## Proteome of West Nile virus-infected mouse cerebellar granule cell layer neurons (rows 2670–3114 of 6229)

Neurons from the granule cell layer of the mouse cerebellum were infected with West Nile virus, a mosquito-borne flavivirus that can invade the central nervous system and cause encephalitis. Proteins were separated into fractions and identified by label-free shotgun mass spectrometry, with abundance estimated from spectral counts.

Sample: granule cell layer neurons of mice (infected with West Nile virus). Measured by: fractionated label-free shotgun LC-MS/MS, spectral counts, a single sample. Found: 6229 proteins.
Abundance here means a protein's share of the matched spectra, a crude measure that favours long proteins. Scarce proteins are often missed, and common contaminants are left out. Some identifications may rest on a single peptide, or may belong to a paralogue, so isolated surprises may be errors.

Adenomatous polyposis coli protein 2 (Apc2): 74 ppm; Nucleolysin TIAR (Tial1): 74 ppm; Very-long-chain enoyl-CoA reductase (Tecr): 74 ppm; THO complex subunit 3 (Thoc3): 74 ppm; Mediator of RNA polymerase II transcription subunit 17 (Med17): 74 ppm; Mortality factor 4-like protein 1 (Morf4l1): 74 ppm; Actin-related protein 2/3 complex subunit 1B (Arpc1b): 74 ppm; Trafficking protein particle complex subunit 11 (Trappc11): 74 ppm; Zinc finger protein 536 (Znf536): 70 ppm; Disheveled-associated activator of morphogenesis 1 (Daam1): 70 ppm; Zinc finger matrin-type protein 2 (Zmat2): 70 ppm; Astrocytic phosphoprotein PEA-15 (Pea15): 70 ppm; Poly(A) polymerase alpha (Papola): 70 ppm; Rab-3A-interacting protein (Rab3ip): 70 ppm; NAD-dependent protein deacetylase sirtuin-1 (Sirt1): 70 ppm; Threonine synthase-like 1 (Thnsl1): 70 ppm; Endoplasmic reticulum membrane protein complex subunit 7 (Emc7): 70 ppm; DNA-directed RNA polymerases I, II, and III subunit RPABC1 (Polr2e): 70 ppm; Protein SCAI (Scai): 70 ppm; Armadillo repeat-containing protein 8 (Armc8): 70 ppm; IgLON family member 5 (Iglon5): 70 ppm; 1-acyl-sn-glycerol-3-phosphate acyltransferase delta (Agpat4): 70 ppm; Glycerophosphocholine phosphodiesterase GPCPD1 (Gpcpd1): 70 ppm; Zinc finger protein 423 (Znf423): 70 ppm; Alpha-taxilin (Txlna/Txlnb): 70 ppm.
Arginine/serine-rich coiled-coil protein 2 (Rsrc2): 70 ppm; Cyclin-dependent kinase 9 (Cdk9): 70 ppm; ER membrane protein complex subunit 3 (Emc3): 70 ppm; Rap1 GTPase-activating protein 2 (Rap1gap2): 70 ppm; Programmed cell death protein 4 (Pdcd4): 70 ppm; Large ribosomal subunit protein eL42 (Rpl36a): 70 ppm; Cadherin EGF LAG seven-pass G-type receptor 2 (Celsr2): 70 ppm; Large ribosomal subunit protein bL28m (Mrpl28): 70 ppm; Surfeit locus protein 4 (Surf4): 70 ppm; Thioredoxin-related transmembrane protein 4 (Tmx4): 70 ppm; RNA-binding protein 27 (Rbm27): 70 ppm; Prefoldin subunit 5 (Pfdn5): 70 ppm; HBS1-like protein (Hbs1l): 70 ppm; Protein rogdi homolog (Rogdi): 70 ppm; UAP56-interacting factor (Fyttd1): 70 ppm; RNA-binding protein 5 (Rbm5): 70 ppm; DNA-directed RNA polymerase II subunit RPB3 (Polr2c): 70 ppm; Cyclin-dependent kinase 5 (Cdk5): 70 ppm; Kinesin-like protein KIFC1 (Kifc1): 70 ppm; Double-stranded RNA-specific editase 1 (Adarb1): 70 ppm; Endoribonuclease Dicer (Dicer1): 70 ppm; Isopentenyl-diphosphate Delta-isomerase 1 (Idi1): 70 ppm; Microsomal glutathione S-transferase 1 (Mgst1): 70 ppm; Rho guanine nucleotide exchange factor 12 (Arhgef12): 70 ppm; Protein disulfide isomerase Creld2 (Creld2): 70 ppm.
Transducin beta-like protein 2 (Tbl2): 70 ppm; Copine-3 (Cpne3): 70 ppm; Intraflagellar transport protein 22 homolog (Ift22): 70 ppm; Centromere protein C (Cenpc): 70 ppm; Armadillo repeat-containing X-linked protein 3 (Armcx3): 70 ppm; Rab3 GTPase-activating protein catalytic subunit (Rab3gap1): 70 ppm; Diacylglycerol kinase zeta (Dgkz): 70 ppm; Geranylgeranyl transferase type-2 subunit alpha (Rabggta): 70 ppm; Arf-GAP with GTPase, ANK repeat and PH domain-containing protein 3 (Agap3): 70 ppm; Plexin-B1 (Plxnb1): 70 ppm; Acyl-protein thioesterase 1 (Lypla1): 70 ppm; ADP-ribose pyrophosphatase, mitochondrial (Nudt9): 70 ppm; Phosphatidylinositol 3-kinase regulatory subunit alpha (Pik3r1): 70 ppm; Integrator complex subunit 2 (Ints2): 70 ppm; REST corepressor 2 (Rcor2): 70 ppm; Leucine zipper transcription factor-like protein 1 (Lztfl1): 70 ppm; Protein LSM14 homolog B (Lsm14b): 70 ppm; Probable arginine--tRNA ligase, mitochondrial (Rars2): 70 ppm; E3 UFM1-protein ligase 1 (Ufl1): 70 ppm; 1-acyl-sn-glycerol-3-phosphate acyltransferase gamma (Agpat3): 70 ppm; Sphingomyelin phosphodiesterase (Smpd1): 70 ppm; Vang-like protein 2 (Vangl2): 70 ppm; Protein MEMO1 (Memo1): 70 ppm; 28S rRNA (cytosine-C(5))-methyltransferase (Nop2): 70 ppm; Mitofusin-1 (Mfn1): 70 ppm.
Methionine synthase (Mtr): 70 ppm; ADP-ribosylation factor-like protein 2 (Arl2): 70 ppm; Serine/arginine-rich splicing factor 9 (Srsf9): 70 ppm; Mitochondrial carrier homolog 1 (Mtch1): 70 ppm; Serine/threonine-protein kinase tousled-like 2 (Tlk2): 70 ppm; Selenoprotein H (Selenoh): 70 ppm; Translocation protein SEC62 (Sec62): 70 ppm; Engulfment and cell motility protein 1 (Elmo1/Elmo2): 70 ppm; Phosphatidylinositol-3-phosphate phosphatase MTMR7 (Mtmr7): 70 ppm; A-kinase anchor protein 5 (Akap5): 70 ppm; Huntingtin-interacting protein K (Hypk): 70 ppm; Acyl-coenzyme A thioesterase 9, mitochondrial (Acot9): 70 ppm; Synapse-associated protein 1 (Syap1): 70 ppm; H/ACA ribonucleoprotein complex subunit 2 (Nhp2): 70 ppm; SWI/SNF-related matrix-associated actin-dependent regulator of chromatin subfamily D member 2 (Smarcd2): 70 ppm; Translocon-associated protein subunit delta (Ssr4): 70 ppm; Nuclear pore complex protein Nup54 (Nup54): 70 ppm; Oxysterol-binding protein-related protein 2 (Osbpl2): 70 ppm; Protein TANC2 (Tanc2): 70 ppm; TBC1 domain family member 24 (Tbc1d24): 70 ppm; VPS35 endosomal protein-sorting factor-like (Vps35l): 70 ppm; Dehydrogenase/reductase SDR family member 4 (Dhrs4): 70 ppm; E3 ubiquitin-protein ligase LRSAM1 (Lrsam1): 70 ppm; Axin interactor, dorsalization-associated protein (Aida): 70 ppm; Influenza virus NS1A-binding protein homolog (Ivns1abp): 70 ppm.
C2 domain-containing protein 5 (C2cd5): 70 ppm; Mitochondrial inner membrane m-AAA protease component AFG3L1 (Afg3l1): 70 ppm; Uroporphyrinogen-III synthase (Uros): 70 ppm; Tensin-3 (Tns3): 70 ppm; Lymphocyte antigen 6H (Ly6h): 70 ppm; Pre-mRNA-splicing factor 38B (Prpf38b): 66 ppm; RNA-binding protein 28 (Rbm28): 66 ppm; Forkhead box protein K2 (Foxk2): 66 ppm; ATP-dependent RNA helicase DHX8 (Dhx8): 66 ppm; Nuclear envelope pore membrane protein POM 121 (Pom121): 66 ppm; Ethylmalonyl-CoA decarboxylase (Echdc1): 66 ppm; Transmembrane protein 132A (Tmem132a): 66 ppm; Annexin A3 (Anxa3): 66 ppm; Sortilin-related receptor (Sorl1): 66 ppm; Epsin-1 (Epn1): 66 ppm; Importin subunit alpha-4 (Kpna3): 66 ppm; Sepiapterin reductase (Spr): 66 ppm; Integrator complex subunit 9 (Ints9): 66 ppm; Actin-related protein 2/3 complex subunit 5-like protein (Arpc5l): 66 ppm; DNA polymerase delta catalytic subunit (Pold1): 66 ppm; Immunoglobulin-binding protein 1 (Igbp1): 66 ppm; Uroporphyrinogen decarboxylase (Urod): 66 ppm; Survival of motor neuron-related-splicing factor 30 (Smndc1): 66 ppm; Protein C10 (Grcc10): 66 ppm; Stromal membrane-associated protein 2 (Smap2): 66 ppm.
Dipeptidyl peptidase 8 (Dpp8): 66 ppm; GRIP and coiled-coil domain-containing protein 1 (Gcc1): 66 ppm; BRCA1-associated protein (Brap): 66 ppm; U1 small nuclear ribonucleoprotein C (Snrpc): 66 ppm; BolA-like protein 2 (Bola2): 66 ppm; Glutaredoxin-related protein 5, mitochondrial (Glrx5): 66 ppm; Cytohesin-2 (Cyth2): 66 ppm; Activator of 90 kDa heat shock protein ATPase homolog 2 (Ahsa2): 66 ppm; Mitogen-activated protein kinase 7 (Mapk7): 66 ppm; E3 ubiquitin-protein ligase TRIM32 (Trim32): 66 ppm; Tissue-type plasminogen activator (Plat): 66 ppm; Suppression of tumorigenicity 18 protein (St18): 66 ppm; Stathmin-3 (Stmn3): 66 ppm; ADP-ribosylation factor-like protein 1 (Arl1): 66 ppm; WD repeat domain phosphoinositide-interacting protein 2 (Wipi2): 66 ppm; Cathepsin F (Ctsf): 66 ppm; H(+)/Cl(-) exchange transporter 6 (Clcn6): 66 ppm; NADH dehydrogenase [ubiquinone] 1 beta subcomplex subunit 11, mitochondrial (Ndufb11): 66 ppm; 7-methylguanosine phosphate-specific 5'-nucleotidase (Nt5c3b): 66 ppm; Heat shock 70 kDa protein 13 (Hspa13): 66 ppm; Zinc finger protein 771 (Znf771): 66 ppm; H/ACA ribonucleoprotein complex subunit 1 (Gar1): 66 ppm; Endonuclease domain-containing 1 protein (Endod1): 66 ppm; Cytoplasmic polyadenylation element-binding protein 2 (Cpeb2/Cpeb3/Cpeb4): 66 ppm; LIM and calponin homology domains-containing protein 1 (Limch1): 66 ppm.
WD repeat-containing protein 81 (Wdr81): 66 ppm; NF-kappa-B-repressing factor (Nkrf): 66 ppm; RAC-beta serine/threonine-protein kinase (Akt2): 66 ppm; Casein kinase I isoform delta (Csnk1d/Csnk1e): 66 ppm; Integrin alpha-6 (Itga6): 66 ppm; High mobility group protein 20A (Hmg20a): 66 ppm; Polypyrimidine tract-binding protein 3 (Ptbp3): 66 ppm; Cis-aconitate decarboxylase (Acod1): 66 ppm; Nucleolar protein 14 (Nop14): 66 ppm; LIM and senescent cell antigen-like-containing domain protein 1 (Lims1): 66 ppm; [F-actin]-monooxygenase MICAL1 (Mical1): 66 ppm; Integrin alpha-7 (Itga7): 66 ppm; Four and a half LIM domains protein 1 (Fhl1): 66 ppm; Small ribosomal subunit protein uS9m (Mrps9): 66 ppm; Large ribosomal subunit protein mL65 (Mrps30): 66 ppm; Vacuolar protein sorting-associated protein 4B (Vps4b): 66 ppm; Phosphomannomutase 1 (Pmm1): 66 ppm; Exosome complex exonuclease RRP42 (Exosc7): 66 ppm; Centromere/kinetochore protein zw10 homolog (Zw10): 66 ppm; Jupiter microtubule associated homolog 1 (Jpt1): 66 ppm; Plastin-3 (Pls3): 66 ppm; STE20/SPS1-related proline-alanine-rich protein kinase (Stk39): 66 ppm; Clavesin-1 (Clvs1/Clvs2): 66 ppm; Double-stranded RNA-binding protein Staufen homolog 2 (Stau2): 66 ppm; Peflin (Pef1): 66 ppm.
Semaphorin-7A (Sema7a): 66 ppm; Gamma-tubulin complex component 3 (Tubgcp3): 66 ppm; High mobility group protein HMG-I/HMG-Y (Hmga1): 66 ppm; Serine/threonine-protein kinase SIK3 (Sik3): 66 ppm; SLIT-ROBO Rho GTPase-activating protein 1 (Srgap1): 66 ppm; Serine/threonine-protein phosphatase PP1-gamma catalytic subunit (Ppp1cc): 66 ppm; Lysophosphatidylcholine acyltransferase 1 (Lpcat1): 66 ppm; BCAS3 microtubule associated cell migration factor (Bcas3): 66 ppm; Retinoblastoma-binding protein 5 (Rbbp5): 66 ppm; Myeloid leukemia factor 2 (Mlf2): 66 ppm; Large ribosomal subunit protein mL39 (Mrpl39): 66 ppm; Dystrobrevin alpha (Dtna): 66 ppm; TBC domain-containing protein kinase-like protein (Tbck): 66 ppm; Arf-GAP domain and FG repeat-containing protein 1 (Agfg1): 66 ppm; EF-hand domain-containing protein D2 (Efhd2): 66 ppm; Acylphosphatase-1 (Acyp1): 66 ppm; Insulin-1 (Ins1/Ins2): 66 ppm; RRP12-like protein (Rrp12): 66 ppm; Transcription initiation factor TFIID subunit 5 (Taf5): 66 ppm; High mobility group nucleosome-binding domain-containing protein 3 (Hmgn3): 66 ppm; ATP synthase F(0) complex subunit g, mitochondrial (Atp5mg): 66 ppm; Phosphatidylinositol transfer protein beta isoform (Pitpnb): 66 ppm; Protein HID1 (Hid1): 66 ppm; Conserved oligomeric Golgi complex subunit 4 (Cog4): 66 ppm; Histone deacetylase 4 (Hdac4): 66 ppm.
Mitochondrial intermediate peptidase (Mipep): 66 ppm; Malonate--CoA ligase ACSF3, mitochondrial (Acsf3): 66 ppm; Coilin (Coil): 66 ppm; Polymerase delta-interacting protein 2 (Poldip2): 66 ppm; Prostaglandin E synthase 2 (Ptges2): 66 ppm; Amyloid beta precursor protein binding family B member 1 (Apbb1): 66 ppm; Protein phosphatase 1 regulatory subunit 12C (Ppp1r12c): 66 ppm; Ubiquitin-conjugating enzyme E2 Z (Ube2z): 66 ppm; Nuclear pore complex protein Nup85 (Nup85): 66 ppm; Argininosuccinate lyase (Asl): 66 ppm; Monoacylglycerol lipase ABHD6 (Abhd6): 66 ppm; Acyl-coenzyme A thioesterase MBLAC2 (Mblac2): 66 ppm; Transcription factor RFX3 (Rfx3): 66 ppm; DNA-directed RNA polymerases I, II, and III subunit RPABC3 (Polr2h): 66 ppm; ER membrane protein complex subunit 10 (Emc10): 66 ppm; Retinol dehydrogenase 14 (Rdh14): 66 ppm; General transcription factor 3C polypeptide 2 (Gtf3c2): 66 ppm; Rho-related GTP-binding protein RhoC (Rhoc): 66 ppm; GPI-anchor transamidase (Pigk): 66 ppm; Male-specific lethal 1 homolog (Msl1): 66 ppm; Mediator of DNA damage checkpoint protein 1 (Mdc1): 66 ppm; Tyrosine-protein kinase ABL2 (Abl2): 66 ppm; ATP-dependent RNA helicase SUPV3L1, mitochondrial (Supv3l1): 66 ppm; Synaptosomal-associated protein 29 (Snap29): 66 ppm; Elongin-A (Eloa): 62 ppm.
Disks large homolog 4 (Dlg4): 62 ppm; Small ribosomal subunit protein bS1m (Mrps28): 62 ppm; Noelin (Olfm1): 62 ppm; Cyclin-dependent kinase 13 (Cdk13): 62 ppm; DnaJ homolog subfamily B member 12 (Dnajb12): 62 ppm; NADH dehydrogenase [ubiquinone] 1 subunit C2 (Ndufc2): 62 ppm; Glia-derived nexin (Serpine2): 62 ppm; Ribosome quality control complex subunit TCF25 (Tcf25): 62 ppm; DNA mismatch repair protein Msh3 (Msh3): 62 ppm; DnaJ homolog subfamily A member 3, mitochondrial (Dnaja3): 62 ppm; U6 snRNA-associated Sm-like protein LSm6 (Lsm6): 62 ppm; ADP-ribosylation factor-binding protein GGA3 (Gga3): 62 ppm; Dystrophia myotonica WD repeat-containing protein (Dmwd): 62 ppm; N-acetyl-D-glucosamine kinase (Nagk): 62 ppm; Tetratricopeptide repeat protein 28 (Ttc28): 62 ppm; NADH dehydrogenase [ubiquinone] 1 beta subcomplex subunit 6 (Ndufb6): 62 ppm; Sodium/calcium exchanger 1 (Slc8a1): 62 ppm; Katanin p60 ATPase-containing subunit A-like 1 (Katnal1): 62 ppm; RNA-binding protein 42 (Rbm42): 62 ppm; Ribosome quality control complex subunit NEMF (Nemf): 62 ppm; Conserved oligomeric Golgi complex subunit 5 (Cog5): 62 ppm; DDB1- and CUL4-associated factor 5 (Dcaf5): 62 ppm; Alpha-1-syntrophin (Snta1): 62 ppm; Dual specificity protein phosphatase 3 (Dusp3): 62 ppm; Alpha-mannosidase 2C1 (Man2c1): 62 ppm.
Oxygen-dependent coproporphyrinogen-III oxidase, mitochondrial (Cpox): 62 ppm; Phosphatidate cytidylyltransferase, mitochondrial (Tamm41): 62 ppm; Progranulin (Grn): 62 ppm; Protein Hook homolog 1 (Hook1): 62 ppm; Probable RNA-binding protein 19 (Rbm19): 62 ppm; Ketosamine-3-kinase (Fn3krp): 62 ppm; Cysteine and glycine-rich protein 1 (Csrp1): 62 ppm; Ribosome-recycling factor, mitochondrial (Mrrf): 62 ppm; SWI/SNF-related matrix-associated actin-dependent regulator of chromatin subfamily D member 3 (Smarcd3): 62 ppm; Protein MTSS 2 (Mtss2): 62 ppm; Rho guanine nucleotide exchange factor 40 (Arhgef40): 62 ppm; Prostamide/prostaglandin F synthase (Prxl2b): 62 ppm; WD repeat-containing protein 91 (Wdr91): 62 ppm; F-box-like/WD repeat-containing protein TBL1X (Tbl1x): 62 ppm; Ankyrin repeat and sterile alpha motif domain-containing protein 1B (Anks1b): 62 ppm; Mediator of RNA polymerase II transcription subunit 14 (Med14): 62 ppm; 5'-AMP-activated protein kinase catalytic subunit alpha-1 (Prkaa1): 62 ppm; Cytosolic carboxypeptidase 1 (Agtpbp1): 62 ppm; tRNA (guanine(6)-N(2))-methyltransferase THUMP3 (Thumpd3): 62 ppm; Phosducin-like protein (Pdcl): 62 ppm; Poly(rC)-binding protein 3 (Pcbp3): 62 ppm; Ski oncogene (Ski): 62 ppm; Vacuolar protein sorting-associated protein 33B (Vps33b): 62 ppm; Selenocysteine-specific elongation factor (Eefsec): 62 ppm; Transducin beta-like protein 3 (Tbl3): 62 ppm.
EEF1A lysine methyltransferase 1 (Eef1akmt1): 62 ppm; Pre-mRNA-splicing factor SLU7 (Slu7): 62 ppm; Dolichyl-diphosphooligosaccharide--protein glycosyltransferase subunit TUSC3 (Tusc3): 62 ppm; Xaa-Pro aminopeptidase 3 (Xpnpep3): 62 ppm; Calmodulin regulator protein PCP4 (Pcp4): 62 ppm; Translational activator of cytochrome c oxidase 1 (Taco1): 62 ppm; Nuclear speckle splicing regulatory protein 1 (Nsrp1): 62 ppm; Homer protein homolog 2 (Homer2): 62 ppm; AP-3 complex subunit mu-2 (Ap3m2): 62 ppm; Cyclin-dependent kinase 19 (Cdk19/Cdk8): 62 ppm; Protein mono-ADP-ribosyltransferase PARP9 (Parp9): 62 ppm; Cyclin-dependent kinase 1 (Cdk1): 62 ppm; Phosphorylated adapter RNA export protein (Phax): 62 ppm; Vacuolar protein sorting-associated protein 4A (Vps4a): 62 ppm; Mitochondrial fission regulator 1-like (Mtfr1l): 62 ppm; Tubulin beta-1 chain (Tubb1): 62 ppm; Mitochondrial import inner membrane translocase subunit Tim13 (Timm13): 62 ppm; Proton-coupled zinc antiporter SLC30A9, mitochondrial (Slc30a9): 62 ppm; Eukaryotic translation initiation factor 4E (Eif4e): 62 ppm; Probable E3 ubiquitin-protein ligase HERC4 (Herc4): 62 ppm; SH2B adapter protein 1 (Sh2b1): 62 ppm; Deaminated glutathione amidase (Nit1): 62 ppm; Aly/REF export factor 2 (Alyref2): 62 ppm; Latexin (Lxn): 62 ppm; Dynein light chain Tctex-type 1 (Dynlt1): 62 ppm.
Very-long-chain (3R)-3-hydroxyacyl-CoA dehydratase 3 (Hacd3): 62 ppm; Nuclear receptor coactivator 2 (Ncoa2): 62 ppm; Replication protein A 32 kDa subunit (Rpa2): 62 ppm; Outer dense fiber protein 2 (Odf2): 62 ppm; Serine-protein kinase ATM (Atm): 62 ppm; Beta-hexosaminidase subunit alpha (Hexa): 62 ppm; ADP-ribosylation factor GTPase-activating protein 3 (Arfgap3): 62 ppm; Cytochrome b-c1 complex subunit 8 (Uqcrq): 62 ppm; H(+)/Cl(-) exchange transporter 4 (Clcn4): 62 ppm; Endothelial differentiation-related factor 1 (Edf1): 62 ppm; ADP-ribosylation factor-like protein 6-interacting protein 1 (Arl6ip1): 62 ppm; Dual specificity tyrosine-phosphorylation-regulated kinase 1A (Dyrk1a): 62 ppm; Splicing factor 3B subunit 5 (Sf3b5): 62 ppm; Abl interactor 2 (Abi2): 62 ppm; Small ribosomal subunit protein mS39 (Ptcd3): 62 ppm; Microtubule-associated protein 9 (Map9): 62 ppm; Guanine nucleotide exchange protein SMCR8 (Smcr8): 62 ppm; Dehydrogenase/reductase SDR family member 13 (Dhrs13): 62 ppm; DmX-like protein 1 (Dmxl1): 62 ppm; E3 ubiquitin-protein ligase AMFR (Amfr): 62 ppm; RNA polymerase II subunit A C-terminal domain phosphatase SSU72 (Ssu72): 62 ppm; TBC1 domain family member 13 (Tbc1d13): 62 ppm; Mediator of RNA polymerase II transcription subunit 13 (Med13): 62 ppm; CD2 antigen cytoplasmic tail-binding protein 2 (Cd2bp2): 62 ppm; Tumor protein p63-regulated gene 1-like protein (Tprg1l): 62 ppm.
Large neutral amino acids transporter small subunit 1 (Slc7a5): 62 ppm; Serine racemase (Srr): 62 ppm; Ubiquilin-4 (Ubqln4): 62 ppm; Leucyl-cystinyl aminopeptidase (Lnpep): 62 ppm; Regulation of nuclear pre-mRNA domain-containing protein 1A (Rprd1a): 62 ppm; 1-acyl-sn-glycerol-3-phosphate acyltransferase alpha (Agpat1): 62 ppm; Rho-related GTP-binding protein RhoG (Rhog): 62 ppm; Echinoderm microtubule-associated protein-like 1 (Eml1): 62 ppm; U3 small nucleolar RNA-interacting protein 2 (Rrp9): 62 ppm; N-acetylglucosamine-6-sulfatase (Gns): 62 ppm; WD repeat-containing protein 44 (Wdr44): 62 ppm; Dual specificity calcium/calmodulin-dependent 3',5'-cyclic nucleotide phosphodiesterase 1B (Pde1b): 62 ppm; F-box only protein 2 (Fbxo2): 62 ppm; PDZ and LIM domain protein 4 (Pdlim4): 62 ppm; Elongator complex protein 4 (Elp4): 62 ppm; Transcription initiation factor TFIID subunit 6 (Taf6): 62 ppm; Signal recognition particle 14 kDa protein (Srp14): 62 ppm; Protein furry homolog (Fry): 62 ppm; Protein NipSnap homolog 3B (Nipsnap3b): 62 ppm; Tyrosine-protein kinase Fer (Fer): 62 ppm; Immunity-related GTPase family Q protein (Irgq): 62 ppm; Glucocorticoid modulatory element-binding protein 2 (Gmeb2): 62 ppm; Exportin-T (Xpot): 62 ppm; Double-stranded RNA-binding protein Staufen homolog 1 (Stau1): 62 ppm; Conserved oligomeric Golgi complex subunit 3 (Cog3): 62 ppm.
Protein Njmu-R1 (Q9CYI0): 57 ppm; Cytokine receptor-like factor 3 (Crlf3): 57 ppm; Heparan sulfate 2-O-sulfotransferase 1 (Hs2st1): 57 ppm; DNA-directed RNA polymerase III subunit RPC3 (Polr3c): 57 ppm; Breast carcinoma-amplified sequence 1 homolog (Bcas1): 57 ppm; Epoxide hydrolase 1 (Ephx1): 57 ppm; TSC22 domain family protein 1 (Tsc22d1): 57 ppm; Serine/threonine-protein kinase TBK1 (Tbk1): 57 ppm; Zinc finger protein-like 1 (Zfpl1): 57 ppm; Malonyl-CoA-acyl carrier protein transacylase, mitochondrial (Mcat): 57 ppm; Histone PARylation factor 1 (Hpf1): 57 ppm; Ubiquitin carboxyl-terminal hydrolase 30 (Usp30): 57 ppm; General transcription factor IIE subunit 2 (Gtf2e2): 57 ppm; PHD finger-like domain-containing protein 5A (Phf5a): 57 ppm; Toll-interacting protein (Tollip): 57 ppm; DNA repair endonuclease XPF (Ercc4): 57 ppm; Sine oculis-binding protein homolog (Sobp): 57 ppm; Phosphomannomutase 2 (Pmm2): 57 ppm; Paxillin (Pxn): 57 ppm; Lysophosphatidic acid phosphatase type 6 (Acp6): 57 ppm; Antigen peptide transporter 1 (Tap1): 57 ppm; Aminomethyltransferase, mitochondrial (Amt): 57 ppm; Negative elongation factor E (Nelfe): 57 ppm; Protein mono-ADP-ribosyltransferase PARP14 (Parp14): 57 ppm; Cytosolic 5'-nucleotidase 3A (Nt5c3a): 57 ppm.
Pumilio homolog 3 (Pum3): 57 ppm; SEC14-like protein 2 (Sec14l2): 57 ppm; Protein FAM136A (Fam136a): 57 ppm; Tubulin-specific chaperone C (Tbcc): 57 ppm; Large ribosomal subunit protein uL13m (Mrpl13): 57 ppm; Engulfment and cell motility protein 2 (Elmo2): 57 ppm; Adaptin ear-binding coat-associated protein 1 (Necap1): 57 ppm; Mediator of RNA polymerase II transcription subunit 15 (Med15): 57 ppm; RalA-binding protein 1 (Ralbp1): 57 ppm; TBC1 domain family member 9B (Tbc1d9b): 57 ppm; Solute carrier family 12 member 9 (Slc12a9): 57 ppm; Centrosomal protein of 120 kDa (Cep120): 57 ppm; Ubiquitin carboxyl-terminal hydrolase 8 (Usp8): 57 ppm; Delta and Notch-like epidermal growth factor-related receptor (Dner): 57 ppm; Small ribosomal subunit protein uS5m (Mrps5): 57 ppm; Vesicle transport through interaction with t-SNAREs homolog 1B (Vti1b): 57 ppm; Trafficking protein particle complex subunit 10 (Trappc10): 57 ppm; PRKR-interacting protein 1 (Prkrip1): 57 ppm; Phosphomevalonate kinase (Pmvk): 57 ppm; Serine/threonine-protein kinase Nek9 (Nek9): 57 ppm; Glutamate receptor-interacting protein 1 (Grip1): 57 ppm; Histone-lysine N-methyltransferase 2D (Kmt2d): 57 ppm; SRSF protein kinase 1 (Srpk1): 57 ppm; Hippocalcin-like protein 1 (Hpcal1): 57 ppm; Microtubule-associated protein 1 light chain 3 alpha (Map1lc3a): 57 ppm.
D-dopachrome decarboxylase (Ddt): 57 ppm; Serine/threonine-protein phosphatase 1 regulatory subunit 10 (Ppp1r10): 57 ppm; tRNA (guanine(26)-N(2))-dimethyltransferase (Trmt1): 57 ppm; [Pyruvate dehydrogenase [acetyl-transferring]]-phosphatase 1, mitochondrial (Pdp1): 57 ppm; Glutathione S-transferase A4 (Gsta4): 57 ppm; Threonine--tRNA ligase 2, cytoplasmic (Tars3): 57 ppm; Phospholipid transfer protein C2CD2L (C2cd2l): 57 ppm; Oxysterol-binding protein-related protein 1 (Osbpl1a): 57 ppm; Zinc finger protein 629 (Znf629): 57 ppm; Glutamate receptor ionotropic, delta-2 (Grid2): 57 ppm; G patch domain-containing protein 8 (Gpatch8): 57 ppm; Translocation protein SEC63 homolog (Sec63): 57 ppm; Protein FAM50A (Fam50a): 57 ppm; Splicing factor 3B subunit 4 (Sf3b4): 57 ppm; PDZ domain-containing protein GIPC1 (Gipc1): 57 ppm; Cytoglobin (Cygb): 57 ppm; DCN1-like protein 1 (Dcun1d1): 57 ppm; Tubulin gamma-1 chain (Tubg1/Tubg2): 57 ppm; Leucine-rich repeat flightless-interacting protein 2 (Lrrfip2): 57 ppm; Integrin alpha-V (Itgav): 57 ppm; CTD small phosphatase-like protein 2 (Ctdspl2): 57 ppm; Translation initiation factor eIF2B subunit alpha (Eif2b1): 57 ppm; Extended synaptotagmin-1 (Esyt1): 57 ppm; WD repeat-containing protein 18 (Wdr18): 57 ppm; Fatty acyl-CoA reductase 1 (Far1): 57 ppm.
Large ribosomal subunit protein uL15m (Mrpl15): 57 ppm; Phosphatidate cytidylyltransferase 2 (Cds2): 57 ppm; DnaJ homolog subfamily B member 4 (Dnajb4): 57 ppm; CXXC motif containing zinc binding protein (Czib): 57 ppm; Cytospin-B (Specc1): 57 ppm; Polyadenylate-binding protein-interacting protein 1 (Paip1): 57 ppm; Catechol O-methyltransferase (Comt): 57 ppm; Glutathione synthetase (Gss): 57 ppm; AMP deaminase 3 (Ampd3): 57 ppm; Unconventional myosin-IXb (Myo9b): 57 ppm; N-alpha-acetyltransferase 30 (Naa30): 57 ppm; Protein transport protein Sec24A (Sec24a): 57 ppm; Ethanolamine-phosphate cytidylyltransferase (Pcyt2): 57 ppm; NADP-dependent malic enzyme, mitochondrial (Me3): 57 ppm; Bromodomain-containing protein 8 (Brd8): 57 ppm; Ras-related protein Ral-B (Ralb): 57 ppm; Mitochondrial potassium channel (Ccdc51): 57 ppm; Isochorismatase domain-containing protein 1 (Isoc1): 57 ppm; Agrin (Agrn): 57 ppm; Transducin-like enhancer protein 1 (Tle1/Tle4): 57 ppm.